Title: Metabolites detected in human neuroblastoma cell lines

Cell lines from the Cancer Cell Line Encyclopedia that were derived from tumours of the autonomic ganglia, essentially neuroblastomas, were grown untreated and extracted for LC-MS. Polar metabolites were measured by hydrophilic interaction chromatography and lipids by a separate profiling method. Neuroblastoma arises from neural crest precursors of the sympathetic nervous system.

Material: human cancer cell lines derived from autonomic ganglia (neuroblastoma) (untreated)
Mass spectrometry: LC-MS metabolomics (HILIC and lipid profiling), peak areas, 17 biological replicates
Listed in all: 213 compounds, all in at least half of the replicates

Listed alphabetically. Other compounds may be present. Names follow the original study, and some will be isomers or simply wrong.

1-Methylnicotinamide
2'-Deoxyadenosine
2'-Deoxycytidine
2-Aminoadipic acid
2-Hydroxybutyric acid
2-Hydroxyglutaric acid
2-Oxoglutaric acid
3-Methyladipic acid or Pimelic acid
3-Phosphoglyceric acid
4-Pyridoxic acid
5-Hydroxyindoleacetic acid
6-Phosphogluconic acid
Acetylcholine
Acetylglycine
Aconitic acid
Adenine
Adenosine
Adipic acid
Alanine
Allantoin
AMP
Anserine
Anthranilic acid
Arginine
Asparagine
Aspartic acid
beta-Alanine
Betaine
Butyrylcarnitine or Isobutyrylcarnitine
cAMP
CAR 12:0
CAR 14:0
CAR 16:0
CAR 18:0
CAR 18:1
CAR 20:4
CAR 2:0
CAR 3:0
CAR 3:0;DC
CAR 6:0
Carnitine
Carnosine
CE 14:0
CE 16:0
CE 16:1
CE 18:0
CE 18:1
CE 18:2
CE 18:3
CE 20:3
CE 20:4
CE 20:5
CE 22:6
Choline
Citric acid
Citrulline
CMP
Creatine
Creatinine
Cystathionine
Cytidine
dCMP
DG 34:1
DG 34:2
DG 36:1
DG 36:2
Dihydroxyacetone phosphate or Glyceraldehyde 3-phosphate
Dimethylglycine
Erythrose 4-phosphate
Fumaric acid or Maleic acid or 2-Oxoisovaleric acid
GABA
Gamma-butyrobetaine
Glucuronic acid
Glutamic acid
Glutamine
Glutathione
Glutathione disulfide
Glycerol 3-phosphate
Glycerophosphocholine
Glycine
GMP
Guanosine
Heptanoylcarnitine
Hexose
Hexose phosphate
Histidine
Homocysteine
Hydroxyproline
Hypoxanthine
Inosine
Inositol
Isocitric acid
Isoleucine
Kynurenic acid
Kynurenine
Lactic acid
Leucine
LPC 14:0
LPC 16:0
LPC 16:1
LPC 18:0
LPC 18:1
LPC 18:2
LPC 20:3
LPC 20:4
LPC 22:6
LPE 16:0
LPE 18:0
LPE 18:1
LPE 20:4
LPE 22:6
Lysine
Malic acid
Malondialdehyde
Methionine
Methionine sulfoxide
N-Carbamoyl-beta-alanine
NAD+
NADP+
Nicotinamide
NMMA
Ornithine
Oxalic acid
Pantothenic acid
PC 32:0
PC 32:1
PC 32:2
PC 34:1
PC 34:2
PC 34:3
PC 34:4
PC 36:1
PC 36:2
PC 36:3
PC 36:4
PC 38:2
PC 38:4
PC 38:5
PC 38:6
PC 40:6
Phenylalanine
Phosphocreatine
Phosphoenolpyruvic acid
Proline
Putrescine
Pyroglutamic acid
Ribose 5-phosphate or Ribulose 5-phosphate
S-Adenosylhomocysteine
Sarcosine
Serine
Serotonin
SM 34:1;O2
SM 34:2;O2
SM 40:1;O2
SM with a 14:0 acyl chain
SM with a 18:0 acyl chain
SM with a 18:1 acyl chain
SM with a 18:2 acyl chain
SM with a 22:1 acyl chain
SM with a 24:0 acyl chain
SM with a 24:1 acyl chain
Sorbitol
Succinic acid or Methylmalonic acid
Symmetric dimethylarginine or Asymmetric dimethylarginine
Taurine
TG 46:0
TG 46:1
TG 46:2
TG 48:0
TG 48:1
TG 48:2
TG 48:3
TG 50:0
TG 50:1
TG 50:2
TG 50:3
TG 52:1
TG 52:2
TG 52:3
TG 52:4
TG 52:5
TG 54:1
TG 54:2
TG 54:3
TG 54:4
TG 54:5
TG 54:6
TG 54:7
TG 56:2
TG 56:3
TG 56:4
TG 56:5
TG 56:6
TG 56:7
TG 56:8
TG 58:6
TG 58:7
TG 58:8
Thiamine
Threonine
Thymidine
Thymine
Tryptophan
Tyrosine
UDP-galactose or UDP-glucose
UMP
Uracil
Uric acid
Uridine
Valerylcarnitine or Isovalerylcarnitine or 2-Methylbutyroylcarnitine
Valine
Xanthine
Xanthosine

The panel spans amino acids, nucleotides, glycolytic and citric acid cycle intermediates, acylcarnitines, and lipid classes including phosphatidylcholines, sphingomyelins, cholesteryl esters and triacylglycerols. Several entries cannot be told apart by mass and are reported as alternatives, for example fumaric acid or maleic acid. The list records which metabolites were detected and does not rank them by amount.